# Peroxygenase 2 (PXG2), Arabidopsis thaliana

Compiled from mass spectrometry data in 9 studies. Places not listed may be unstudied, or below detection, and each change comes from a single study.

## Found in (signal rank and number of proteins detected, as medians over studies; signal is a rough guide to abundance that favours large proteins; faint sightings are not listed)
- dry seed  rank 180 of 2800 (1 study)
- seed  rank 220 of 1400 (3 studies, 68 to 380)

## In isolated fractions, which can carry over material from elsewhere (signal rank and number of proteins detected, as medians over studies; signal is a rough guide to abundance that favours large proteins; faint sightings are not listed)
- seed, polysomes  rank 140 of 5300 (1 study)
- seed, monosomes  rank 240 of 6300 (1 study)

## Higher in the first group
- seeds of Arabidopsis thaliana accession Cvi-0; imbibed (48 h) vs after-ripened seeds, monosomal fraction: 2× (n=3)
- seeds of Arabidopsis thaliana accession Cvi-0 vs seeds of Arabidopsis thaliana accession Col-0; Cvi-0 vs Col-0, imbibed seeds, monosomal fraction: 3.8× (n=3)
- seeds of Arabidopsis thaliana accession Cvi-0 vs seeds of Arabidopsis thaliana accession Col-0; Cvi-0 vs Col-0, imbibed seeds, polysomal fraction: 2.2× (n=3)

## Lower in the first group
- dry seeds of Arabidopsis thaliana; YFP-AFP2 overexpression vs dwa1 dwa2 double mutant, both in dwa1 dwa2 background: 1.7× (n=3)
- seeds of Arabidopsis thaliana Col-0; 48 h vs 26 h after imbibition: 2.9× (n=3)
- seeds of Arabidopsis thaliana Col-0; 72 h vs 48 h after imbibition: 3.4× (n=3)
- seeds of Arabidopsis thaliana accession Col-0; imbibed (48 h) vs freshly harvested seeds, polysomal fraction: 5.2× (n=3)
- whole seedlings of Arabidopsis thaliana Col-0 grown 3 days in the dark; 24 h white light vs 0 h (etiolated): 1.7× (n=3)
- whole seedlings of Arabidopsis thaliana Col-0 grown 3 days in the dark; 72 h white light vs 0 h (etiolated): 3.8× (n=3)
- whole seedlings of Arabidopsis thaliana Col-0 grown 3 days in the dark; 96 h white light vs 0 h (etiolated): 2.6× (n=3)
- 3-day-old Arabidopsis thaliana seedlings; heterozygous uS10c deletion vs wild type: 2.9× (n=3)

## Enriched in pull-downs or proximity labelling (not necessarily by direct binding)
- anti-GFP pull-downs from Arabidopsis thaliana seedlings; GFP-AGO1 pull-down vs Col-0 (no GFP) control pull-down, both after 1 h at 37°C: quantified only in GFP-AGO1 bait (n=4)
- streptavidin pull-downs from biotin-treated rhm1-1 mutant seedlings expressing TurboID-YFP-LTI6b vs streptavidin pull-downs from biotin-treated rhm1-1 mutant seedlings without TurboID construct; TurboID-YFP-LTI6b pull-down vs untagged rhm1-1 background: quantified only in LTI6b in rhm1-1 (n=3)